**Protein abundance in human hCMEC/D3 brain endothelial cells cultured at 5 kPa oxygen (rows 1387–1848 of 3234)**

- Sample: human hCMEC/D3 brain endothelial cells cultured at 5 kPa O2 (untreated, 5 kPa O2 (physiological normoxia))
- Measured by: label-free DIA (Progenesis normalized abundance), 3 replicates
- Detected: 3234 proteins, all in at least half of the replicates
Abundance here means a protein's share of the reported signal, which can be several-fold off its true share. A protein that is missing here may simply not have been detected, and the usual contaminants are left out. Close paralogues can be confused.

| rank | symbol | protein id | amount (ppm) |
| --- | --- | --- | --- |
| 1387 | NPC1 | O15118 | 150 |
| 1388 | ITPR3 | Q14573 | 150 |
| 1389 | HCFC1 | P51610 | 150 |
| 1390 | SERPINB1 | P30740 | 150 |
| 1391 | IDH3A | P50213 | 150 |
| 1392 | TMX1 | Q9H3N1 | 150 |
| 1393 | KANSL1 | Q7Z3B3 | 150 |
| 1394 | RPS15 | P62841 | 150 |
| 1395 | MTDH | Q86UE4 | 150 |
| 1396 | BCCIP | Q9P287 | 150 |
| 1397 | DPM1 | O60762 | 150 |
| 1398 | UBQLN1 | Q9UMX0 | 150 |
| 1399 | LACTB | P83111 | 150 |
| 1400 | IMPA2 | O14732 | 150 |
| 1401 | ARL8A | Q96BM9 | 150 |
| 1402 | SLC38A2 | Q96QD8 | 150 |
| 1403 | ZSCAN5A | Q9BUG6 | 150 |
| 1404 | ARHGAP11A | Q6P4F7 | 150 |
| 1405 | PPP4R2 | Q9NY27 | 150 |
| 1406 | WDR24 | A0A3B3ISA1 | 150 |
| 1407 | TTLL3 | Q9Y4R7 | 150 |
| 1408 | GPSM2 | P81274 | 150 |
| 1409 | MYO15B | Q96JP2 | 150 |
| 1410 | JAKMIP1 | A0A1B0GUE0 | 150 |
| 1411 | NCAPD3 | P42695 | 150 |
| 1412 | DEPDC5 | O75140 | 150 |
| 1413 | EWSR1 | Q01844 | 150 |
| 1414 | EIF3F | O00303 | 150 |
| 1415 | PSMB1 | P20618 | 150 |
| 1416 | CMPK1 | P30085 | 150 |
| 1417 | MAVS | Q7Z434 | 150 |
| 1418 | CPOX | P36551 | 150 |
| 1419 | CNTRL | Q7Z7A1 | 150 |
| 1420 | CDC37 | Q16543 | 150 |
| 1421 | DNM2 | P50570 | 150 |
| 1422 | PLAA | Q9Y263 | 150 |
| 1423 | SULT1A3/SULT1A4 | P0DMM9 | 150 |
| 1424 | MYO9A | B2RTY4 | 150 |
| 1425 | FRMD4A | Q9P2Q2 | 150 |
| 1426 | SLC16A1 | P53985 | 150 |
| 1427 | UBXN7 | O94888 | 150 |
| 1428 | CLPTM1 | O96005 | 140 |
| 1429 | NSUN2 | Q08J23 | 140 |
| 1430 | CCNB3 | Q8WWL7 | 140 |
| 1431 | SULT1A1 | P50225 | 140 |
| 1432 | PDE1C | Q14123 | 140 |
| 1433 | HDGFL1 | Q5TGJ6 | 140 |
| 1434 | UAP1L1 | Q3KQV9 | 140 |
| 1435 | SMARCC2 | Q8TAQ2 | 140 |
| 1436 | SQOR | Q9Y6N5 | 140 |
| 1437 | MYO1D | O94832 | 140 |
| 1438 | LCORL | A0A1B0GVP4 | 140 |
| 1439 | CDK5RAP2 | Q96SN8 | 140 |
| 1440 | SUB1 | P53999 | 140 |
| 1441 | PPP1R12A | O14974 | 140 |
| 1442 | MTOR | P42345 | 140 |
| 1443 | TPP2 | P29144 | 140 |
| 1444 | SAFB | Q15424 | 140 |
| 1445 | EXOSC10 | Q01780 | 140 |
| 1446 | MARK2 | Q7KZI7 | 140 |
| 1447 | EIF2S1 | P05198 | 140 |
| 1448 | ATP6V0A1 | K7ERA6 | 140 |
| 1449 | EPG5 | Q9HCE0 | 140 |
| 1450 | ACTN2 | P35609 | 140 |
| 1451 | ELAC2 | Q9BQ52 | 140 |
| 1452 | DNMT1 | P26358 | 140 |
| 1453 | ELP1 | A0A6Q8PFH9 | 140 |
| 1454 | RSBN1 | Q5VWQ0 | 140 |
| 1455 | IQGAP2 | Q13576 | 140 |
| 1456 | DIAPH1 | O60610 | 140 |
| 1457 | LEMD2 | Q8NC56 | 140 |
| 1458 | MCM6 | Q14566 | 140 |
| 1459 | CDV3 | Q9UKY7 | 140 |
| 1460 | PRAMEF10 | O60809 | 140 |
| 1461 | RDX | P35241 | 140 |
| 1462 | PRRC1 | Q96M27 | 140 |
| 1463 | RBM3 | P98179 | 140 |
| 1464 | H1-0 | P07305 | 140 |
| 1465 | TXK | P42681 | 140 |
| 1466 | MPDU1 | O75352 | 140 |
| 1467 | LARP4B | Q92615 | 140 |
| 1468 | UBAP2L | Q14157 | 140 |
| 1469 | SRP9 | P49458 | 140 |
| 1470 | RBM25 | P49756 | 140 |
| 1471 | LAMP2 | P13473 | 140 |
| 1472 | TAOK3 | Q9H2K8 | 140 |
| 1473 | NIFK | Q9BYG3 | 140 |
| 1474 | ASL | P04424 | 140 |
| 1475 | FAHD1 | Q6P587 | 140 |
| 1476 | MAPK3 | P27361 | 140 |
| 1477 | GPS1 | Q13098 | 140 |
| 1478 | SHMT1 | P34896 | 140 |
| 1479 | ATP6V1B1 | C9JL73 | 140 |
| 1480 | ARHGAP17 | Q68EM7 | 140 |
| 1481 | SRSF3 | P84103 | 140 |
| 1482 | PRXL2A | Q9BRX8 | 140 |
| 1483 | DPYSL3 | Q14195 | 140 |
| 1484 | UGDH | O60701 | 140 |
| 1485 | SYNJ2 | O15056 | 140 |
| 1486 | PAPSS2 | O95340 | 140 |
| 1487 | CDCA2 | Q69YH5 | 140 |
| 1488 | SARNP | P82979 | 140 |
| 1489 | MYOC | Q99972 | 140 |
| 1490 | COX6C | P09669 | 140 |
| 1491 | RSBN1L | Q6PCB5 | 140 |
| 1492 | SQSTM1 | Q13501 | 130 |
| 1493 | RFC5 | P40937 | 130 |
| 1494 | CDH2 | P19022 | 130 |
| 1495 | NXN | Q6DKJ4 | 130 |
| 1496 | PSME3 | P61289 | 130 |
| 1497 | ERLIN1 | O75477 | 130 |
| 1498 | DHCR24 | Q15392 | 130 |
| 1499 | CEP57 | Q86XR8 | 130 |
| 1500 | SYNCRIP | O60506 | 130 |
| 1501 | NDUFB9 | E9PF49 | 130 |
| 1502 | LGALS3 | P17931 | 130 |
| 1503 | SUN1 | O94901 | 130 |
| 1504 | ASNS | P08243 | 130 |
| 1505 | RICTOR | Q6R327 | 130 |
| 1506 | OAS3 | Q9Y6K5 | 130 |
| 1507 | SLC44A1 | Q8WWI5 | 130 |
| 1508 | ABCG1 | P45844 | 130 |
| 1509 | OSBP2 | Q969R2 | 130 |
| 1510 | SOAT1 | P35610 | 130 |
| 1511 | DCAF11 | Q8TEB1 | 130 |
| 1512 | SEC23B | Q15437 | 130 |
| 1513 | DHX16 | O60231 | 130 |
| 1514 | UACA | Q9BZF9 | 130 |
| 1515 | OSBPL6 | Q9BZF3 | 130 |
| 1516 | FADS1 | O60427 | 130 |
| 1517 | LCP1 | P13796 | 130 |
| 1518 | GOLGB1 | Q14789 | 130 |
| 1519 | PLP2 | Q04941 | 130 |
| 1520 | PYCARD | Q9ULZ3 | 130 |
| 1521 | ARFGAP1 | Q8N6T3 | 130 |
| 1522 | IDH3B | O43837 | 130 |
| 1523 | CSPP1 | Q1MSJ5 | 130 |
| 1524 | MRC1 | P22897 | 130 |
| 1525 | DIABLO | Q9NR28 | 130 |
| 1526 | PTBP3 | O95758 | 130 |
| 1527 | SLTM | Q9NWH9 | 130 |
| 1528 | ANAPC2 | Q9UJX6 | 130 |
| 1529 | TACC2 | O95359 | 130 |
| 1530 | AASDHPPT | Q9NRN7 | 130 |
| 1531 | COQ9 | O75208 | 130 |
| 1532 | DUS4L-BCAP29 | A0A669KAY5 | 130 |
| 1533 | PACSIN3 | Q9UKS6 | 130 |
| 1534 | LRBA | P50851 | 130 |
| 1535 | CFAP44 | Q96MT7 | 130 |
| 1536 | HSPH1 | Q92598 | 130 |
| 1537 | POLD1 | P28340 | 130 |
| 1538 | GNAQ | P50148 | 130 |
| 1539 | U2SURP | O15042 | 130 |
| 1540 | FN1 | P02751 | 130 |
| 1541 | SUN2 | Q9UH99 | 130 |
| 1542 | TNS1 | Q9HBL0 | 130 |
| 1543 | GET3 | O43681 | 130 |
| 1544 | GALNT2 | Q10471 | 130 |
| 1545 | SATB2 | Q9UPW6 | 130 |
| 1546 | ROCK2 | O75116 | 130 |
| 1547 | GCC2 | Q8IWJ2 | 130 |
| 1548 | PFDN5 | Q99471 | 120 |
| 1549 | SMARCD1 | Q96GM5 | 120 |
| 1550 | MORC4 | Q8TE76 | 120 |
| 1551 | CEP152 | O94986 | 120 |
| 1552 | VPS52 | Q8N1B4 | 120 |
| 1553 | RFC4 | P35249 | 120 |
| 1554 | FSAF1 | Q8NDD1 | 120 |
| 1555 | TIMM50 | Q3ZCQ8 | 120 |
| 1556 | SLC44A2 | Q8IWA5 | 120 |
| 1557 | TST | Q16762 | 120 |
| 1558 | SIN3A | Q96ST3 | 120 |
| 1559 | CCDC186 | Q7Z3E2 | 120 |
| 1560 | FANCG | O15287 | 120 |
| 1561 | NUP98 | P52948 | 120 |
| 1562 | TRRAP | A0A2R8YFJ4 | 120 |
| 1563 | KCNN4 | O15554 | 120 |
| 1564 | SEC63 | Q9UGP8 | 120 |
| 1565 | PLEKHA4 | M0R0J1 | 120 |
| 1566 | MTA2 | O94776 | 120 |
| 1567 | TTLL13 | A6NNM8 | 120 |
| 1568 | VDAC3 | Q9Y277 | 120 |
| 1569 | STK4 | Q13043 | 120 |
| 1570 | SURF1 | Q15526 | 120 |
| 1571 | M0R2C6 | M0R2C6 | 120 |
| 1572 | TRMT10C | Q7L0Y3 | 120 |
| 1573 | ANLN | Q9NQW6 | 120 |
| 1574 | HFM1 | A2PYH4 | 120 |
| 1575 | PSAT1 | Q9Y617 | 120 |
| 1576 | SRP54 | P61011 | 120 |
| 1577 | NEXN | Q0ZGT2 | 120 |
| 1578 | DELE1 | Q14154 | 120 |
| 1579 | UBA5 | Q9GZZ9 | 120 |
| 1580 | AKR1A1 | P14550 | 120 |
| 1581 | DCAF5 | Q96JK2 | 120 |
| 1582 | PLOD1 | Q02809 | 120 |
| 1583 | PRKG2 | Q13237 | 120 |
| 1584 | GSE1 | Q14687 | 120 |
| 1585 | DDX46 | Q7L014 | 120 |
| 1586 | COL6A3 | P12111 | 120 |
| 1587 | RIC8A | Q9NPQ8 | 120 |
| 1588 | PMFBP1 | Q8TBY8 | 120 |
| 1589 | GNB3 | P16520 | 120 |
| 1590 | NDUFV2 | P19404 | 120 |
| 1591 | IRAG2 | Q12912 | 120 |
| 1592 | UBLCP1 | Q8WVY7 | 120 |
| 1593 | CEP350 | Q5VT06 | 120 |
| 1594 | SRRM1 | Q8IYB3 | 120 |
| 1595 | HERC5 | Q9UII4 | 120 |
| 1596 | MASTL | Q96GX5 | 120 |
| 1597 | PAWR | Q96IZ0 | 120 |
| 1598 | GSTM2/GSTM1/GSTM4 | P28161 | 120 |
| 1599 | CDK6 | Q00534 | 120 |
| 1600 | ADAD1 | Q96M93 | 120 |
| 1601 | CRIP2 | P52943 | 120 |
| 1602 | CAV2 | P51636 | 120 |
| 1603 | EXOSC6 | Q5RKV6 | 120 |
| 1604 | ATP2A1 | O14983 | 120 |
| 1605 | LOC400499 | A0A8Q3SIG1 | 120 |
| 1606 | FABP4 | P15090 | 120 |
| 1607 | A0A6Q8PEY7 | A0A6Q8PEY7 | 120 |
| 1608 | NDUFA9 | Q16795 | 120 |
| 1609 | METAP2 | P50579 | 110 |
| 1610 | PSMD7 | P51665 | 110 |
| 1611 | FURIN | P09958 | 110 |
| 1612 | PSMG1 | O95456 | 110 |
| 1613 | MYL12B/MYL12A | O14950 | 110 |
| 1614 | VPS13D | H3BLS7 | 110 |
| 1615 | BDP1 | A6H8Y1 | 110 |
| 1616 | EPN2 | O95208 | 110 |
| 1617 | STX7 | O15400 | 110 |
| 1618 | ADCY3 | O60266 | 110 |
| 1619 | USP9X | Q93008 | 110 |
| 1620 | PGRMC1 | O00264 | 110 |
| 1621 | HMOX2 | P30519 | 110 |
| 1622 | PLOD3 | O60568 | 110 |
| 1623 | DDAH1 | O94760 | 110 |
| 1624 | ZNF292 | O60281 | 110 |
| 1625 | HSPA4L | O95757 | 110 |
| 1626 | PCBP2 | Q15366 | 110 |
| 1627 | POLE2 | P56282 | 110 |
| 1628 | FRMD7 | Q6ZUT3 | 110 |
| 1629 | VAMP7 | P51809 | 110 |
| 1630 | RFC3 | P40938 | 110 |
| 1631 | TIA1 | P31483 | 110 |
| 1632 | BRIP1 | Q9BX63 | 110 |
| 1633 | APPL1 | Q9UKG1 | 110 |
| 1634 | SGSH | P51688 | 110 |
| 1635 | BLMH | Q13867 | 110 |
| 1636 | TNXB | A0A140T8Z8 | 110 |
| 1637 | DLC1 | Q96QB1 | 110 |
| 1638 | H1-10 | Q92522 | 110 |
| 1639 | MCM4 | P33991 | 110 |
| 1640 | CRTAP | O75718 | 110 |
| 1641 | STXBP1 | P61764 | 110 |
| 1642 | GNL3 | Q9BVP2 | 110 |
| 1643 | env | Q304Z4 | 110 |
| 1644 | MCMBP | Q9BTE3 | 110 |
| 1645 | PNPT1 | Q8TCS8 | 110 |
| 1646 | MROH5 | Q6ZUA9 | 110 |
| 1647 | SEC16A | O15027 | 110 |
| 1648 | PIK3C2A | O00443 | 110 |
| 1649 | WDR90 | Q96KV7 | 110 |
| 1650 | PDCD11 | Q14690 | 110 |
| 1651 | ANKRD18A | Q8IVF6 | 110 |
| 1652 | ENAH | Q8N8S7 | 110 |
| 1653 | PPM1A | P35813 | 110 |
| 1654 | TNFRSF10B | O14763 | 110 |
| 1655 | DPP6 | P42658 | 110 |
| 1656 | SEC24C | P53992 | 110 |
| 1657 | KIF22 | A0A8I5KQ45 | 110 |
| 1658 | ARL6IP1 | Q15041 | 110 |
| 1659 | RAD23A | P54725 | 110 |
| 1660 | PAFAH1B2 | P68402 | 110 |
| 1661 | INCA1 | Q0VD86 | 110 |
| 1662 | FABP3 | P05413 | 110 |
| 1663 | FARSB | Q9NSD9 | 110 |
| 1664 | RFTN1 | Q14699 | 110 |
| 1665 | RPS20 | P60866 | 110 |
| 1666 | EIF3E | P60228 | 110 |
| 1667 | SF3A3 | Q12874 | 110 |
| 1668 | CLIP1 | P30622 | 110 |
| 1669 | POTEF | A5A3E0 | 110 |
| 1670 | PWWP3B | Q5H9M0 | 110 |
| 1671 | ZFR | Q96KR1 | 110 |
| 1672 | CSNK2A2 | P19784 | 100 |
| 1673 | KANSL1L | A0AUZ9 | 100 |
| 1674 | MIS18BP1 | Q6P0N0 | 100 |
| 1675 | INTS1 | Q8N201 | 100 |
| 1676 | NT5E | P21589 | 100 |
| 1677 | OAT | P04181 | 100 |
| 1678 | ACSL4 | O60488 | 100 |
| 1679 | FAN1 | Q9Y2M0 | 100 |
| 1680 | SGTA | O43765 | 100 |
| 1681 | PDLIM7 | Q9NR12 | 100 |
| 1682 | KDSR | Q06136 | 100 |
| 1683 | ACTBL2 | Q562R1 | 100 |
| 1684 | RANBP6 | O60518 | 100 |
| 1685 | PRPF4 | O43172 | 100 |
| 1686 | KIZ | Q2M2Z5 | 100 |
| 1687 | CCDC18 | Q5T9S5 | 100 |
| 1688 | ALDH2 | P05091 | 100 |
| 1689 | CSDE1 | O75534 | 100 |
| 1690 | MSI2 | Q96DH6 | 100 |
| 1691 | NOM1 | Q5C9Z4 | 100 |
| 1692 | BLM | P54132 | 100 |
| 1693 | MYH2 | Q9UKX2 | 100 |
| 1694 | PECAM1 | P16284 | 100 |
| 1695 | TRIP6 | Q15654 | 100 |
| 1696 | MYH15 | Q9Y2K3 | 100 |
| 1697 | CPNE6 | O95741 | 100 |
| 1698 | PDE8A | O60658 | 100 |
| 1699 | SESN3 | P58005 | 100 |
| 1700 | PIGR | P01833 | 100 |
| 1701 | EIF2D | P41214 | 100 |
| 1702 | ATG9A | Q7Z3C6 | 100 |
| 1703 | LMAN1 | P49257 | 100 |
| 1704 | HSDL2 | Q6YN16 | 100 |
| 1705 | AKR1B15 | C9JRZ8 | 100 |
| 1706 | HSP90AB3P | Q58FF7 | 100 |
| 1707 | CDCP1 | Q9H5V8 | 100 |
| 1708 | CPNE7 | Q9UBL6 | 100 |
| 1709 | SAMM50 | Q9Y512 | 100 |
| 1710 | NDUFA12 | Q9UI09 | 100 |
| 1711 | LRRIQ1 | Q96JM4 | 100 |
| 1712 | JUP | P14923 | 100 |
| 1713 | PCMTD2 | Q9NV79 | 100 |
| 1714 | NUP54 | Q7Z3B4 | 99 |
| 1715 | PDXK | O00764 | 99 |
| 1716 | CSTF1 | Q05048 | 99 |
| 1717 | OXSR1 | O95747 | 99 |
| 1718 | MDC1 | Q14676 | 99 |
| 1719 | NOS1AP | O75052 | 99 |
| 1720 | NDUFAF2 | Q8N183 | 99 |
| 1721 | HCLS1 | P14317 | 99 |
| 1722 | IDH3G | P51553 | 99 |
| 1723 | PELP1 | Q8IZL8 | 99 |
| 1724 | GFPT1 | Q06210 | 98 |
| 1725 | VPS16 | Q9H269 | 98 |
| 1726 | MAPK9 | P45984 | 98 |
| 1727 | ATXN2L | Q8WWM7 | 98 |
| 1728 | SET | Q01105 | 98 |
| 1729 | MTREX | P42285 | 98 |
| 1730 | XRN2 | Q9H0D6 | 98 |
| 1731 | PPA2 | Q9H2U2 | 98 |
| 1732 | TRANK1 | O15050 | 98 |
| 1733 | KIF3C | O14782 | 97 |
| 1734 | EDC4 | Q6P2E9 | 97 |
| 1735 | GFUS | Q13630 | 97 |
| 1736 | FMN1 | Q68DA7 | 97 |
| 1737 | CKAP2 | Q8WWK9 | 97 |
| 1738 | NAXE | Q8NCW5 | 97 |
| 1739 | ARHGAP25 | P42331 | 97 |
| 1740 | PLS1 | Q14651 | 97 |
| 1741 | JPT2 | Q9H910 | 97 |
| 1742 | ZC3H12A | Q5D1E8 | 97 |
| 1743 | FYCO1 | Q9BQS8 | 97 |
| 1744 | SEC13 | P55735 | 96 |
| 1745 | TK1 | P04183 | 96 |
| 1746 | FAF2 | Q96CS3 | 96 |
| 1747 | RB1CC1 | Q8TDY2 | 96 |
| 1748 | RPRD1B | Q9NQG5 | 96 |
| 1749 | PPM1G | O15355 | 96 |
| 1750 | TXLNA | P40222 | 96 |
| 1751 | ECI2 | O75521 | 96 |
| 1752 | AP3B1 | O00203 | 96 |
| 1753 | NUP214 | P35658 | 96 |
| 1754 | NFASC | O94856 | 96 |
| 1755 | FOCAD | Q5VW36 | 95 |
| 1756 | ZC3H11A | O75152 | 95 |
| 1757 | DHX30 | Q7L2E3 | 95 |
| 1758 | KCTD1 | Q719H9 | 95 |
| 1759 | RAD21 | O60216 | 95 |
| 1760 | NQO1 | P15559 | 95 |
| 1761 | SNX17 | Q15036 | 95 |
| 1762 | PTK2 | Q05397 | 94 |
| 1763 | RBM4 | Q9BWF3 | 94 |
| 1764 | DOCK7 | Q96N67 | 94 |
| 1765 | CCAR1 | Q8IX12 | 94 |
| 1766 | USP53 | Q70EK8 | 94 |
| 1767 | RAB8A | P61006 | 94 |
| 1768 | UPF1 | Q92900 | 94 |
| 1769 | MFGE8 | Q08431 | 94 |
| 1770 | TUBB2A/TUBB2B | Q13885 | 93 |
| 1771 | MPHOSPH9/GSTT4 | Q99550 | 93 |
| 1772 | ALDH1A2 | O94788 | 93 |
| 1773 | TBL3 | Q12788 | 93 |
| 1774 | NDUFS7 | O75251 | 93 |
| 1775 | AFG2A | Q8NB90 | 93 |
| 1776 | MT-CO3 | P00414 | 92 |
| 1777 | RBMS2 | Q15434 | 92 |
| 1778 | NEDD4 | P46934 | 92 |
| 1779 | UBR4 | A0A0A0MSW0 | 92 |
| 1780 | CDK13 | Q14004 | 92 |
| 1781 | SNAP23 | O00161 | 92 |
| 1782 | ACTR3B | Q9P1U1 | 92 |
| 1783 | PGAM2 | P15259 | 92 |
| 1784 | SKIC8 | Q9GZS3 | 92 |
| 1785 | RPL11 | P62913 | 91 |
| 1786 | ACTL6A | O96019 | 91 |
| 1787 | ARHGEF5 | Q12774 | 91 |
| 1788 | RFC2 | P35250 | 91 |
| 1789 | CDH5 | P33151 | 91 |
| 1790 | AP4M1 | O00189 | 91 |
| 1791 | PBK | Q96KB5 | 90 |
| 1792 | MYH3 | P11055 | 90 |
| 1793 | ATL2 | Q8NHH9 | 90 |
| 1794 | TGFB1I1 | O43294 | 90 |
| 1795 | GGH | Q92820 | 89 |
| 1796 | GRIPAP1 | Q4V328 | 89 |
| 1797 | UNC5D | Q6UXZ4 | 89 |
| 1798 | RPL37AP8/RPL37A | A6NKH3 | 89 |
| 1799 | USP9Y | O00507 | 89 |
| 1800 | PABPC1L | Q4VXU2 | 89 |
| 1801 | PPL | O60437 | 88 |
| 1802 | RPS6KA3 | P51812 | 88 |
| 1803 | ITPR1 | Q14643 | 88 |
| 1804 | COPG2 | Q9UBF2 | 88 |
| 1805 | CAT | P04040 | 88 |
| 1806 | GMFB | P60983 | 88 |
| 1807 | TUBA4A | P68366 | 87 |
| 1808 | NPLOC4 | Q8TAT6 | 87 |
| 1809 | GGT2P | P36268 | 87 |
| 1810 | UBE2M | P61081 | 87 |
| 1811 | IPO9 | Q96P70 | 87 |
| 1812 | SEC23IP | Q9Y6Y8 | 87 |
| 1813 | ATP2B2 | A0A2U3TZI3 | 87 |
| 1814 | LRRC57 | Q8N9N7 | 87 |
| 1815 | SNRPF | P62306 | 87 |
| 1816 | STING1 | Q86WV6 | 87 |
| 1817 | NDUFB11 | Q9NX14 | 86 |
| 1818 | GORASP2 | Q9H8Y8 | 86 |
| 1819 | CPSF7 | Q8N684 | 86 |
| 1820 | EPS8L2 | Q9H6S3 | 86 |
| 1821 | XIRP2 | A4UGR9 | 86 |
| 1822 | MAT2A | P31153 | 86 |
| 1823 | ANKRD36B | Q8N2N9 | 86 |
| 1824 | PTMA | P06454 | 86 |
| 1825 | RHEB | Q15382 | 86 |
| 1826 | SPAG5 | Q96R06 | 86 |
| 1827 | MTR | Q99707 | 86 |
| 1828 | INA | Q16352 | 86 |
| 1829 | RAB35 | Q15286 | 86 |
| 1830 | DDX47 | Q9H0S4 | 86 |
| 1831 | P4HA1 | P13674 | 85 |
| 1832 | TPO | P07202 | 85 |
| 1833 | BCAR1 | P56945 | 85 |
| 1834 | NDUFAF4 | Q9P032 | 85 |
| 1835 | DRG1 | Q9Y295 | 85 |
| 1836 | TECPR1 | Q7Z6L1 | 85 |
| 1837 | PANK4 | Q9NVE7 | 85 |
| 1838 | ZC3HAV1 | Q7Z2W4 | 85 |
| 1839 | TUBGCP5 | Q96RT8 | 85 |
| 1840 | TBC1D1 | Q86TI0 | 84 |
| 1841 | COG2 | Q14746 | 84 |
| 1842 | MMTAG2 | Q9BU76 | 84 |
| 1843 | DNAI7 | Q6TDU7 | 84 |
| 1844 | PRDX4 | Q13162 | 84 |
| 1845 | SYBU | Q9NX95 | 84 |
| 1846 | NME1 | P15531 | 84 |
| 1847 | GSTK1 | Q9Y2Q3 | 84 |
| 1848 | CCDC144A | A2RUR9 | 84 |